**APZ42_027626 (Ig-like domain-containing protein) in Daphnia magna**

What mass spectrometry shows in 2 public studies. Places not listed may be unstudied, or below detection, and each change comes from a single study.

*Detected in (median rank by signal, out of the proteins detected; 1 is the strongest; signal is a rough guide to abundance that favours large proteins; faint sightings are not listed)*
whole organism	no. 15 of 2300 (1 study)
whole body	no. 130 of 4400 (1 study)
gut	no. 290 of 5000 (1 study)